# Protein content of uninfected human iPSC-derived neurons 24 hours after mock infection [1-590 of 8269]

Human KOLF2.1J induced pluripotent stem cells carrying a doxycycline-inducible NGN2 transgene were converted into glutamatergic-like neurons over 21 days in neurotrophin-supplemented medium. These cultures were mock-infected with virus diluent and harvested one day later, as uninfected controls.

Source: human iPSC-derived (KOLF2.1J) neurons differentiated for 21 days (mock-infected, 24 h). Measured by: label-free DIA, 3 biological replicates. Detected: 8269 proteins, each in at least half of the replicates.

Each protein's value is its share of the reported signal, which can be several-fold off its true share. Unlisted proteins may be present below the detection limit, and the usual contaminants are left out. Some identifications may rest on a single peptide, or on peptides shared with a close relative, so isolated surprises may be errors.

rank	gene	abundance (%)
1	TUBA3C/TUBA3D/TUBA1A/…	7
2	TUBB4B/TUBB4A/TUBB	4.7
3	TUBB3/TUBB6	4.5
4	TUBA1A/TUBAL3/TUBA1B/…	4.3
5	ACTBL2/ACTC1/ACTB/…	2.6
6	H2BC5/H2BC17/H2BC11/…	1.4
7	INA	1.1
8	H2AJ/H2AX/H2AC12/…	1.1
9	TUBB	0.95
10	TUBB2A/TUBB2B	0.82
11	H4C1	0.77
12	H2AZ2/H2AZ1	0.7
13	CRMP1	0.68
14	PPIA	0.65
15	TUBB6	0.64
16	EEF1A2	0.59
17	NEFM	0.54
18	YWHAE	0.54
19	DPYSL2	0.53
20	GAPDH	0.53
21	HSPA8/HSPA2	0.46
22	HSP90AA2P/HSP90AB1/HSP90AB2P/…	0.44
23	NEFL	0.42
24	PRDX2	0.42
25	DPYSL3	0.4
26	MAPT	0.38
27	H3-3A/H3-4/H3C15/…	0.37
28	TUBA4B	0.37
29	LDHB	0.36
30	PRDX1	0.33
31	CKB	0.33
32	YWHAZ	0.33
33	HNRNPA2B1	0.32
34	VIM	0.32
35	HNRNPA1	0.31
36	EEF1A1/EEF1A1P5	0.3
37	CFL1/CFL2	0.3
38	ATP5F1A	0.29
39	ATP5F1B	0.29
40	H1-3/H1-4/H1-2	0.28
41	MAP1B	0.28
42	ENO2	0.28
43	UCHL1	0.28
44	PGAM1	0.27
45	PGK1	0.26
46	PKM	0.25
47	SLC25A31/SLC25A5/SLC25A6/…	0.25
48	RTN1	0.25
49	GDI2	0.23
50	ACOT7	0.22
51	PFN1	0.21
52	PRDX5	0.21
53	HNRNPK	0.2
54	MDH1	0.2
55	DCX	0.2
56	GDI1	0.2
57	IDH2	0.2
58	GNB1/GNB2	0.19
59	YWHAG	0.19
60	DPYSL5	0.19
61	FSCN1	0.19
62	ATP5MG	0.19
63	CLTC/CLTCL1	0.19
64	ATP1A3	0.18
65	ENO1	0.18
66	HSP90AA1	0.18
67	IDH1	0.17
68	UBA52/RPS27A/UBB/…	0.17
69	XPNPEP3	0.16
70	ARF5	0.16
71	UBA1	0.16
72	TKT	0.16
73	MDH2	0.15
74	MAP1LC3B2/MAP1LC3B/MAP1LC3A	0.15
75	TPI1	0.15
76	PRPH	0.15
77	HNRNPU	0.14
78	GNAO1	0.14
79	VDAC2	0.14
80	EEF2	0.14
81	RAN	0.14
82	ATP5MF	0.14
83	KIF20B	0.14
84	VAT1	0.14
85	YWHAQ	0.13
86	EDIL3	0.13
87	RAB1A/RAB1B	0.13
88	ALDOA	0.13
89	YWHAB	0.13
90	EIF4A1	0.13
91	ATP1B1	0.13
92	VDAC1	0.12
93	PEBP1	0.12
94	SNCG	0.12
95	VDAC3	0.12
96	HNRNPD	0.12
97	RAC3/RAC2/RAC1	0.12
98	PARK7	0.12
99	GSTP1	0.12
100	MACROH2A2	0.12
101	SLC25A3	0.12
102	HSPA6/HSPA7	0.11
103	STXBP1	0.11
104	HNRNPA3	0.11
105	PPP2R1A	0.11
106	MT-CO2	0.11
107	COTL1	0.11
108	HK1	0.11
109	GPI	0.11
110	SRSF3	0.11
111	HSP90B1	0.11
112	VCP	0.11
113	NCAM1	0.11
114	RPL27A	0.11
115	RAB10	0.11
116	H1-5	0.1
117	PDIA3	0.1
118	ACAT2	0.1
119	HSPD1	0.1
120	CLIC1	0.1
121	DPYSL4	0.1
122	HSPA5	0.097
123	RAB6A	0.097
124	HNRNPC	0.097
125	RTN4	0.097
126	CCT8	0.096
127	CNTN1	0.095
128	ACLY	0.094
129	NPM1	0.094
130	PYGM/PYGL/PYGB	0.093
131	AKR1A1	0.092
132	DYNC1H1	0.092
133	MATR3	0.092
134	CAND1	0.092
135	RUFY3	0.091
136	WDR1	0.091
137	PLD3	0.091
138	NIPSNAP1	0.089
139	LDHA	0.088
140	PGD	0.088
141	ATP5PO	0.088
142	PAFAH1B3	0.088
143	TUBB4A	0.087
144	PHB2	0.087
145	GOT2	0.087
146	PRDX3	0.086
147	RPS18	0.086
148	SLC25A6/SLC25A4	0.085
149	PPIB	0.085
150	EEF1G	0.085
151	CTSD	0.084
152	RAB2A/RAB2B	0.084
153	KATNAL2	0.084
154	ARF4	0.083
155	RAB7A	0.083
156	MAP2	0.083
157	TUBAL3	0.082
158	KIF5B/KIF5A/KIF5C	0.082
159	SARS1	0.082
160	PFN2	0.081
161	RBP1	0.081
162	AKR1B1	0.081
163	CS	0.081
164	RPL14	0.08
165	DDX39B	0.08
166	ATP5F1C	0.08
167	AK1	0.08
168	DDX5	0.08
169	NSF	0.08
170	VAT1L	0.079
171	CCT3	0.079
172	SRSF1	0.079
173	CKMT1A	0.079
174	RPL4	0.079
175	CAP1	0.078
176	MACROH2A1	0.078
177	RPS9	0.078
178	CAPZA2	0.078
179	KRAS	0.078
180	STIP1	0.077
181	RPL6	0.077
182	RPS10/RPS10P5	0.077
183	DCLK1	0.077
184	NME2/NME2P1	0.076
185	FABP5	0.076
186	RAB11A/RAB11B	0.075
187	ATP6V1A	0.075
188	CRABP1	0.075
189	PPP2CB/PPP2CA	0.075
190	YWHAH	0.074
191	TUFM	0.074
192	TCP1	0.074
193	PFKM	0.073
194	FASN	0.071
195	NAPB	0.071
196	DNM1	0.07
197	HSPE1	0.07
198	RAB5C	0.07
199	HSPA4	0.069
200	DNM2/DNM3	0.069
201	MGST3	0.068
202	USP5	0.068
203	ARPC4	0.068
204	CCT5	0.068
205	IGF2BP1	0.068
206	FUS	0.067
207	RPS16	0.067
208	KPNB1	0.067
209	PCBP2	0.067
210	ATP6V1B2	0.067
211	STRBP	0.066
212	ARF3/ARF1	0.066
213	NONO	0.066
214	H2BC20P/H2BC19P/H2BC17/…	0.066
215	MIF	0.065
216	HNRNPH1	0.065
217	ARHGDIA	0.065
218	SEPTIN11/SEPTIN8/SEPTIN6	0.065
219	CCT4	0.065
220	RPS3	0.064
221	ADD2	0.064
222	HNRNPM	0.064
223	SYT2/SYT1/SYT5	0.064
224	CAPZA1	0.064
225	SFPQ	0.064
226	L1CAM	0.063
227	EPB41L1/EPB41L3/EPB41	0.063
228	CCT2	0.063
229	RPS7	0.063
230	CYB5R3	0.062
231	PTGES3	0.062
232	SEPTIN3	0.062
233	RPS25	0.062
234	HSPA9	0.062
235	MAPRE3	0.062
236	PSMA7	0.061
237	DSTN	0.061
238	NPEPPS/NPEPPSL1	0.06
239	KLC1/KLC2	0.06
240	MAPRE2	0.06
241	PDIA6	0.06
242	HNRNPR	0.06
243	RPL18	0.059
244	PRKACB/PRKACA	0.059
245	CORO1C	0.059
246	THY1	0.059
247	ACTC1/ACTA2/ACTA1/…	0.059
248	PCBP1	0.059
249	RPS8	0.059
250	RPL13	0.058
251	RALB/RALA	0.058
252	RAB14	0.058
253	CALM3/CALM1/CALM2	0.058
254	SEPTIN7	0.058
255	RAB3D/RAB3B/RAB3C	0.058
256	PRKAR2B	0.058
257	HYOU1	0.057
258	RACK1	0.057
259	H1-0	0.057
260	CCT6A	0.057
261	PSIP1	0.057
262	CANX	0.057
263	PRDX6	0.057
264	ACTR2	0.057
265	RPL7	0.057
266	ATP5PB	0.056
267	SCRN1	0.056
268	CNDP2	0.056
269	TAGLN3	0.056
270	MAPRE1	0.056
271	ELAVL4	0.056
272	PSMA4	0.055
273	ANXA2P2/ANXA2	0.055
274	GPC2	0.055
275	SRSF7	0.055
276	PHB1	0.055
277	CDC42	0.055
278	STMN1	0.055
279	MYO5A	0.054
280	UBE2N	0.054
281	EIF5A2/EIF5A/EIF5AL1	0.054
282	RPS14	0.054
283	RPS4X/RPS4Y2	0.053
284	RPL27	0.053
285	PHGDH	0.053
286	SERPINB9	0.052
287	PSMB2	0.052
288	AHCY	0.052
289	GANAB	0.051
290	PSMA1	0.051
291	RPL30	0.05
292	CYRIB	0.05
293	ILF2	0.05
294	ACTR3	0.05
295	RPS13	0.05
296	CXADR	0.05
297	GLOD4	0.05
298	PAFAH1B1	0.05
299	HMGB1/HMGB1P1	0.05
300	USP14	0.05
301	ST13P5/ST13	0.049
302	HACD3	0.049
303	XRCC5	0.049
304	CCT7	0.049
305	RPLP0	0.049
306	RAB3A	0.049
307	ATP6V1E1	0.049
308	RPS2	0.049
309	RHOA/RHOC/RHOB	0.049
310	ALDH7A1	0.049
311	NANS	0.048
312	CYCS	0.048
313	KHDRBS1	0.048
314	HNRNPDL	0.048
315	HP1BP3	0.048
316	COX7A2	0.048
317	XRCC6	0.048
318	CIRBP	0.048
319	SPTBN1	0.048
320	RPS15A	0.048
321	ACO2	0.048
322	UBE2V2	0.047
323	ARL6IP5	0.047
324	RTN3	0.047
325	GOT1	0.047
326	ADH5	0.047
327	RPS28	0.047
328	DLST	0.047
329	MYH10/MYH14	0.046
330	RPS3A	0.046
331	DHX9	0.046
332	CAPZB	0.046
333	TRAP1	0.046
334	RAP1B/RAP1A	0.046
335	ATP6V0D1	0.046
336	SNRPE	0.045
337	HSPA12A	0.045
338	PPP1CA/PPP1CB/PPP1CC	0.045
339	ARPC2	0.045
340	SNRPD3	0.045
341	MSN	0.044
342	RPL7A	0.044
343	RBMX/RBMXL1	0.044
344	BLMH	0.044
345	HSD17B10	0.044
346	FAU	0.044
347	ALCAM	0.043
348	NCL	0.043
349	ADD1	0.043
350	PABPC1/PABPC1L	0.043
351	AP2M1	0.043
352	RPL10A	0.043
353	IMPA1	0.043
354	HNRNPA0	0.043
355	RPL26/RPL26L1	0.043
356	AP2A2/AP2A1	0.043
357	RPL22	0.042
358	CTSB	0.042
359	SYNCRIP	0.042
360	RPL31	0.042
361	GDAP1L1	0.042
362	ALDH1A2/ALDH2	0.042
363	RPL18A	0.042
364	SEPTIN5	0.041
365	DBN1	0.041
366	GNAQ	0.041
367	CALR	0.041
368	TRIM2	0.041
369	RPL15	0.041
370	MTCH2	0.04
371	PSMC3	0.04
372	FH	0.04
373	RPL23A	0.04
374	RPS5	0.04
375	RPL21	0.04
376	SRSF4/SRSF6	0.04
377	HNRNPUL2	0.039
378	SYP	0.039
379	RPL12	0.039
380	TMEM35A	0.039
381	APEX1	0.039
382	VAPA	0.038
383	PSMC1	0.038
384	SRSF2	0.038
385	SRP14	0.038
386	SFN	0.038
387	MYEF2	0.038
388	MAP6	0.038
389	ACTR1A	0.038
390	MARCKS	0.038
391	AP1B1/AP2B1	0.038
392	PSMD2	0.037
393	RPL32	0.037
394	PSMA6	0.037
395	AP2S1	0.037
396	DDAH1	0.037
397	RPSA	0.037
398	PPA1	0.037
399	ARPC1A	0.037
400	HNRNPL	0.037
401	PTPA	0.036
402	ESD	0.036
403	RPL3	0.036
404	GLUD1/GLUD2	0.036
405	SUB1	0.036
406	PDHA1/PDHA2	0.036
407	ATP6V0A1	0.036
408	FKBP3	0.036
409	ARPC3	0.036
410	ARL3	0.036
411	VPS35	0.036
412	PAFAH1B2	0.036
413	GLO1	0.036
414	HSDL1	0.035
415	SLC25A11	0.035
416	RPS23	0.035
417	NME1	0.035
418	DDOST	0.035
419	GAP43	0.035
420	PRMT1	0.035
421	ISYNA1	0.035
422	OLA1	0.034
423	PGM2L1	0.034
424	RPS11	0.034
425	CKAP4	0.034
426	COPA	0.034
427	AKR1C2/AKR1C1	0.034
428	GARS1	0.034
429	ELAVL2	0.034
430	RPL9	0.034
431	C1QBP	0.033
432	EIF4A2	0.033
433	CMPK1	0.033
434	GNAI2	0.033
435	ARL8A	0.033
436	ANXA5	0.033
437	RPN1	0.033
438	RPL28	0.033
439	TRIM28	0.033
440	DYNC1LI1	0.033
441	PSMB7	0.033
442	ANK2	0.033
443	HMGA1	0.033
444	CTBP1/CTBP2	0.032
445	RPL23	0.032
446	RPL11	0.032
447	IPO5	0.032
448	PRXL2A	0.032
449	TBCB	0.032
450	RPL8	0.032
451	PSMB4	0.032
452	HAGH	0.032
453	GLRX3	0.031
454	DNM1L	0.031
455	OTUB1	0.031
456	UBE2V1	0.031
457	DYNLL1/DYNLL2	0.031
458	RPL24	0.031
459	DHCR24	0.031
460	NRAS/HRAS	0.031
461	PGLS	0.031
462	CTTN	0.031
463	RPL13AP3/RPL13A	0.031
464	ACAT1	0.031
465	RPS24	0.031
466	RPL10L/RPL10	0.031
467	SUCLA2	0.031
468	ACTN4	0.031
469	PSMC5	0.031
470	OXCT1	0.031
471	RPL38	0.03
472	SNRNP70	0.03
473	HNRNPH3	0.03
474	PRPS1L1/PRPS2/PRPS1	0.03
475	CARS1	0.03
476	RPS26P11/RPS26	0.03
477	COX4I1	0.03
478	PSMC6	0.03
479	SNRPD2	0.03
480	TXNL1	0.029
481	RPS20	0.029
482	LMNB1	0.029
483	FDPS	0.029
484	ACP1	0.029
485	RARS1	0.029
486	CNTFR	0.029
487	SPTAN1	0.029
488	POTEI/POTEJ/POTEF/…	0.029
489	NUTF2	0.029
490	PSMA3	0.029
491	PCMT1	0.029
492	SAR1B	0.029
493	MAP4	0.028
494	ATAT1	0.028
495	ATP5ME	0.028
496	MARS1	0.028
497	TALDO1	0.028
498	ATP2B1/ATP2B4	0.028
499	HSP90AB4P	0.028
500	U2AF2	0.028
501	ACADM	0.028
502	BCAT1	0.028
503	PSMC2	0.028
504	CRABP2	0.028
505	DDAH2	0.028
506	NCDN	0.028
507	NSDHL	0.028
508	SEPTIN6	0.028
509	CPNE1	0.028
510	TMED10	0.028
511	RAB33B	0.028
512	CRIP2	0.028
513	PSMD11	0.028
514	RAB18	0.028
515	YARS1	0.028
516	DDX17	0.028
517	CORO1A	0.028
518	ETFA	0.028
519	TMOD2	0.028
520	RPS27L/RPS27	0.027
521	PSMC4	0.027
522	RALY	0.027
523	MAPK8	0.027
524	HNRNPAB	0.027
525	GET3	0.027
526	PPP1R7	0.027
527	RAB6B	0.027
528	TOMM70	0.027
529	SEPTIN2	0.027
530	ATP6V1C1	0.027
531	PAK2	0.027
532	AASDHPPT	0.027
533	CAMK2B	0.027
534	ATP8A1	0.027
535	TOMM40	0.027
536	NDUFA13	0.027
537	RPS6	0.027
538	RPL35	0.027
539	VPS26A	0.027
540	OXSR1	0.026
541	ATP6V1H	0.026
542	RPL17	0.026
543	CPE	0.026
544	TOMM22	0.026
545	NAGK	0.026
546	TARDBP	0.026
547	RUVBL2	0.026
548	PSMB1	0.026
549	FABP3	0.026
550	NACA	0.026
551	ATIC	0.026
552	RPL36	0.026
553	SFXN3	0.026
554	SLC25A12	0.026
555	GNAS	0.026
556	DARS1	0.026
557	SLC25A1	0.026
558	SLC3A2	0.025
559	LIN28A	0.025
560	RNH1	0.025
561	CLASP2	0.025
562	ELAVL1	0.025
563	HINT1	0.025
564	GDAP1	0.025
565	IARS1	0.025
566	SND1	0.025
567	SNAP91	0.025
568	SLC25A24	0.025
569	RPS17	0.025
570	PRAF2	0.025
571	SSB	0.025
572	CTNND2	0.025
573	LRRC59	0.025
574	HMGB3	0.025
575	FARSB	0.025
576	PPA2	0.025
577	PSMB3	0.025
578	AARS1	0.025
579	RUVBL1	0.025
580	ALYREF	0.024
581	CNN3	0.024
582	NUDT3	0.024
583	SSR4	0.024
584	SET/SETSIP	0.024
585	ECHS1	0.024
586	SHMT2	0.024
587	CTNNA2/CTNNA1	0.024
588	RPL34	0.024
589	LASP1	0.024
590	WARS1	0.024

Tubulins and actin lead the list, followed by histones and by neuronal cytoskeletal proteins such as alpha-internexin, the neurofilament subunits NEFM and NEFL, and tau. Axon-guidance mediators (CRMP1, DPYSL2, DPYSL3) and neuron-enriched enzymes such as UCHL1 and gamma-enolase are also among the most abundant proteins, as expected for young neurons.